# FAM210A, Protein FAM210A, Gallus gallus

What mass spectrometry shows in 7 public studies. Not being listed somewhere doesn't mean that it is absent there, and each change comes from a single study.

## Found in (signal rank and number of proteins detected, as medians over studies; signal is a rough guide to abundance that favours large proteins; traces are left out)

- liver | #1400 of 5300 (1 study)
- breast muscle | #770 of 1300 (1 study)
- midbrain | #2500 of 5800 (1 study)
- DT40 cells | #2500 of 5100 (2 studies, 2400 to 2600)
- brain | #2900 of 6300 (1 study)

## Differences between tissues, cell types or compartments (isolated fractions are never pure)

- migrasomes (trypsin) vs cell body, in Gallus gallus embryo cells: 1.5× higher (n=2)